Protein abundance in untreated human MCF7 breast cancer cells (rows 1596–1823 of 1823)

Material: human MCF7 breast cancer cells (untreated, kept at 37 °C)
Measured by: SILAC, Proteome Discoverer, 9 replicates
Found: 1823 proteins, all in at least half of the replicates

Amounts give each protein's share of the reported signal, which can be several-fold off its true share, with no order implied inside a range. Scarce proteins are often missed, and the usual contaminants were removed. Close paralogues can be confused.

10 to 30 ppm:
Neurolysin, mitochondrial (NLN); Protein OS-9 (OS9); Serine/threonine-protein kinase PRP4 homolog (PRP4K).

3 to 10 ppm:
Alanine--tRNA ligase, mitochondrial (AARS2); ATP-binding cassette sub-family B member 6 (ABCB6); ATP-binding cassette sub-family F member 3 (ABCF3); Peroxisomal acyl-coenzyme A oxidase 1 (ACOX1); Lysosomal acid phosphatase (ACP2); Malonate--CoA ligase ACSF3, mitochondrial (ACSF3); Adipose-secreted signaling protein (ADISSP); AP-1 complex subunit mu-2 (AP1M2); Arfaptin-2 (ARFIP2); Basal cell adhesion molecule (BCAM); BH3-interacting domain death agonist (BID); 3'(2'),5'-bisphosphate nucleotidase 1 (BPNT1); Lys-63-specific deubiquitinase BRCC36 (BRCC3); Calcium-binding protein 39 (CAB39); Cysteine--tRNA ligase, cytoplasmic (CARS1); Chromobox protein homolog 1 (CBX1); CD82 antigen (CD82); Cyclin-dependent kinase 11B (CDK11B); Ceramide synthase 2 (CERS2); Probable cytosolic iron-sulfur protein assembly protein CIAO1 (CIAO1); Anamorsin (CIAPIN1); CDGSH iron-sulfur domain-containing protein 1 (CISD1); Mitochondrial disaggregase (CLPB); CCR4-NOT transcription complex subunit 1 (CNOT1); 2',3'-cyclic-nucleotide 3'-phosphodiesterase (CNP); NADPH-dependent 3-demethoxyubiquinone 3-hydroxylase, mitochondrial (COQ7); Oxygen-dependent coproporphyrinogen-III oxidase, mitochondrial (CPOX).
Cleavage and polyadenylation specificity factor subunit 7 (CPSF7); Adapter molecule crk (CRK); Tyrosine-protein kinase CSK (CSK); CTP synthase 2 (CTPS2); Cullin-4B (CUL4B); Homeobox protein cut-like 1 (CUX1); CWF19-like protein 1 (CWF19L1); NADH-cytochrome b5 reductase 1 (CYB5R1); DDRGK domain-containing protein 1 (DDRGK1); Probable ATP-dependent RNA helicase DDX27 (DDX27); DNA fragmentation factor subunit alpha (DFFA); Dihydroorotate dehydrogenase (quinone), mitochondrial (DHODH); Pre-mRNA-splicing factor ATP-dependent RNA helicase DHX16 (DHX16); Disks large homolog 1 (DLG1); DnaJ homolog subfamily C member 2 (DNAJC2); Nondiscriminating glutamyl-tRNA synthetase EARS2, mitochondrial (EARS2); Early endosome antigen 1 (EEA1); Translation initiation factor eIF2B subunit alpha (EIF2B1); Translation initiation factor eIF2B subunit epsilon (EIF2B5); ER membrane protein complex subunit 2 (EMC2); Endoplasmic reticulum-Golgi intermediate compartment protein 3 (ERGIC3); ERO1-like protein alpha (ERO1A); Exosome complex component CSL4 (EXOSC1); Exosome complex component 10 (EXOSC10); Constitutive coactivator of PPAR-gamma-like protein 1 (FAM120A); Alpha-ketoglutarate-dependent dioxygenase FTO (FTO); RNA-binding protein FXR2 (FXR2).
Lysosomal alpha-glucosidase (GAA); Large ribosomal subunit protein mL64 (GADD45GIP1); Grancalcin (GCA); Stalled ribosome sensor GCN1 (GCN1); Glutaminase kidney isoform, mitochondrial (GLS); Guanine nucleotide-binding protein subunit alpha-13 (GNA13); Guanine nucleotide-binding protein G(q) subunit alpha (GNAQ); Golgin subfamily B member 1 (GOLGB1); Glyoxylate reductase/hydroxypyruvate reductase (GRHPR); Glycogen synthase kinase-3 alpha (GSK3A); Glutathione S-transferase Mu 4 (GSTM4); Glycogen [starch] synthase, muscle (GYS1); HCLS1-associated protein X-1 (HAX1); Haloacid dehalogenase-like hydrolase domain-containing protein 3 (HDHD3); Beta-hexosaminidase subunit alpha (HEXA); Beta-hexosaminidase subunit beta (HEXB); Heat shock 70 kDa protein 14 (HSPA14); Heat shock 70 kDa protein 1-like (HSPA1L); Serine protease HTRA2, mitochondrial (HTRA2); MICOS complex subunit MIC60 (IMMT); Inverted formin-2 (INF2); Protein IWS1 homolog (IWS1); Jupiter microtubule associated homolog 2 (JPT2); E3 ubiquitin-protein ligase KCMF1 (KCMF1); Kelch-like ECH-associated protein 1 (KEAP1); Kinesin-like protein KIF11 (KIF11); Neural cell adhesion molecule L1 (L1CAM).
La-related protein 4B (LARP4B); La-related protein 7 (LARP7); LIM domain and actin-binding protein 1 (LIMA1); Acyl-protein thioesterase 2 (LYPLA2); Mannosyl-oligosaccharide 1,2-alpha-mannosidase IB (MAN1A2); Alpha-mannosidase 2 (MAN2A1); Microtubule-associated protein 1 light chain 3 beta 2 (MAP1LC3B2); Mitogen-activated protein kinase 3 (MAPK3); MORF4 family-associated protein 1 (MRFAP1); Large ribosomal subunit protein bL17m (MRPL17); Large ribosomal subunit protein uL2m (MRPL2); Large ribosomal subunit protein bL28m (MRPL28); Large ribosomal subunit protein bL9m (MRPL9); Small ribosomal subunit protein mS26 (MRPS26); DNA mismatch repair protein Msh6 (MSH6); NADH-ubiquinone oxidoreductase chain 5 (MT-ND5); Mitochondrial carrier homolog 1 (MTCH1); N-alpha-acetyltransferase 15, NatA auxiliary subunit (NAA15); N-alpha-acetyltransferase 25, NatB auxiliary subunit (NAA25); N-acetyl-D-glucosamine kinase (NAGK); Gamma-soluble NSF attachment protein (NAPG); Neural cell adhesion molecule 2 (NCAM2); Condensin complex subunit 3 (NCAPG); Condensin complex subunit 2 (NCAPH); NADH dehydrogenase [ubiquinone] 1 beta subcomplex subunit 11, mitochondrial (NDUFB11); NADH dehydrogenase [ubiquinone] 1 beta subcomplex subunit 7 (NDUFB7); NADH dehydrogenase [ubiquinone] iron-sulfur protein 4, mitochondrial (NDUFS4).
NIF3-like protein 1 (NIF3L1); Nardilysin (NRDC); N-terminal Xaa-Pro-Lys N-methyltransferase 1 (NTMT1); Cytosolic Fe-S cluster assembly factor NUBP2 (NUBP2); NudC domain-containing protein 1 (NUDCD1); Tudor-interacting repair regulator protein (NUDT16L1); Nucleoporin Nup37 (NUP37); Nuclear pore complex protein Nup98-Nup96 (NUP98); Nuclear RNA export factor 1 (NXF1); Oxysterol-binding protein-related protein 8 (OSBPL8); 3-oxoacyl-[acyl-carrier-protein] synthase, mitochondrial (OXSM); Protein kinase C and casein kinase substrate in neurons protein 3 (PACSIN3); Phosducin-like protein 3 (PDCL3); 2',5'-phosphodiesterase 12 (PDE12); PDZ and LIM domain protein 1 (PDLIM1); Serine/threonine-protein phosphatase PGAM5, mitochondrial (PGAM5); Membrane-associated progesterone receptor component 2 (PGRMC2); GPI-anchor transamidase component PIGU (PIGU); Pleiotropic regulator 1 (PLRG1); DNA polymerase delta catalytic subunit (POLD1); DNA-directed RNA polymerases I and III subunit RPAC2 (POLR1D); Amidophosphoribosyltransferase (PPAT); Serine/threonine-protein phosphatase 4 regulatory subunit 1 (PPP4R1); Lysosomal Pro-X carboxypeptidase (PRCP); Interferon-inducible double-stranded RNA-dependent protein kinase activator A (PRKRA); U4/U6 small nuclear ribonucleoprotein Prp3 (PRPF3); Phosphoserine aminotransferase (PSAT1).
26S proteasome non-ATPase regulatory subunit 9 (PSMD9); Pseudouridylate synthase 1 homolog (PUS1); Periodic tryptophan protein 1 homolog (PWP1); Pyrroline-5-carboxylate reductase 2 (PYCR2); Guanine nucleotide exchange factor MSS4 (RABIF); DNA repair protein RAD50 (RAD50); Ras-related protein Rap-1A (RAP1A); Rap1 GTPase-GDP dissociation stimulator 1 (RAP1GDS1); Splicing factor 45 (RBM17); RNA-binding protein 27 (RBM27); Replication factor C subunit 2 (RFC2); Replication factor C subunit 3 (RFC3); Rho-related GTP-binding protein RhoG (RHOG); Regulator of microtubule dynamics protein 3 (RMDN3); Replication protein A 32 kDa subunit (RPA2); Large ribosomal subunit protein eL43 (RPL37A); Regulation of nuclear pre-mRNA domain-containing protein 1A (RPRD1A); Regulation of nuclear pre-mRNA domain-containing protein 2 (RPRD2); U3 small nucleolar RNA-interacting protein 2 (RRP9); Serine--tRNA ligase, mitochondrial (SARS2); SCY1-like protein 2 (SCYL2); SEC23-interacting protein (SEC23IP); Paired amphipathic helix protein Sin3a (SIN3A); Sulfate transporter (SLC26A2); Adenosine 3'-phospho 5'-phosphosulfate transporter 1 (SLC35B2); Kanadaptin (SLC4A1AP); SRA stem-loop-interacting RNA-binding protein, mitochondrial (SLIRP).
SWI/SNF-related matrix-associated actin-dependent regulator of chromatin subfamily A member 5 (SMARCA5); SWI/SNF-related matrix-associated actin-dependent regulator of chromatin subfamily E member 1 (SMARCE1); Sorting nexin-1 (SNX1); Sorting nexin-2 (SNX2); Sorting nexin-27 (SNX27); Maspardin (SPG21); Serine palmitoyltransferase 2 (SPTLC2); SRSF protein kinase 2 (SRPK2); Striatin-4 (STRN4); Succinate--CoA ligase [ADP-forming] subunit beta, mitochondrial (SUCLA2); Transcription elongation factor SPT6 (SUPT6H); Phosphatidate cytidylyltransferase, mitochondrial (TAMM41); Tubulin-specific chaperone A (TBCA); Tubulin-specific chaperone D (TBCD); FAST kinase domain-containing protein 4 (TBRG4); Tudor and KH domain-containing protein (TDRKH); Telomeric repeat-binding factor 2-interacting protein 1 (TERF2IP); Transmembrane protein 65 (TMEM65); Toll-interacting protein (TOLLIP); Transcription intermediary factor 1-alpha (TRIM24); Pseudouridylate synthase TRUB1 (TRUB1); tRNA-splicing endonuclease subunit Sen34 (TSEN34); Thioredoxin reductase 2, mitochondrial (TXNRD2); NEDD8-conjugating enzyme Ubc12 (UBE2M); (E3-independent) E2 ubiquitin-conjugating enzyme (UBE2O); General vesicular transport factor p115 (USO1); U3 small nucleolar RNA-associated protein 14 homolog A (UTP14A).
Vacuolar protein sorting-associated protein 29 (VPS29); Vesicle transport through interaction with t-SNAREs homolog 1B (VTI1B); Xaa-Pro aminopeptidase 1 (XPNPEP1); Xaa-Pro aminopeptidase 3 (XPNPEP3); Protein YIPF3 (YIPF3); Zinc finger CCCH domain-containing protein 14 (ZC3H14); Zinc finger C3HC-type protein 1 (ZC3HC1); Zinc finger RNA-binding protein (ZFR).

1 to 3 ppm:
Acetyl-CoA carboxylase 1 (ACACA); Acyl-coenzyme A thioesterase 13 (ACOT13); Ataxin-10 (ATXN10); Serine hydrolase BPHL (BPHL); Cyclin-dependent kinase 2 (CDK2); Chromosome alignment-maintaining phosphoprotein 1 (CHAMP1); Coatomer subunit gamma-2 (COPG2); 2-(3-amino-3-carboxypropyl)histidine synthase subunit 2 (DPH2); Cytoplasmic dynein 1 light intermediate chain 1 (DYNC1LI1); Golgin subfamily A member 5 (GOLGA5); G patch domain-containing protein 4 (GPATCH4); GTP-binding protein 4 (GTPBP4); Hydroxymethylglutaryl-CoA lyase, mitochondrial (HMGCL); Integrin-linked kinase-associated serine/threonine phosphatase 2C (ILKAP); IST1 homolog (IST1); 3-ketodihydrosphingosine reductase (KDSR); Importin subunit alpha-4 (KPNA3); Large subunit GTPase 1 homolog (LSG1); Asparaginyl-tRNA synthetase (NARS2); RNA-binding protein 5 (RBM5); Retinol dehydrogenase 13 (RDH13); E3 ubiquitin-protein ligase BRE1A (RNF20); Endophilin-B2 (SH3GLB2); SWI/SNF-related matrix-associated actin-dependent regulator of chromatin subfamily A member 4 (SMARCA4); Transcription factor AP-2 gamma (TFAP2C); WD repeat-containing protein 26 (WDR26); Zinc finger CCCH domain-containing protein 18 (ZC3H18).

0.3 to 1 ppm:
Syntaxin-4 (STX4).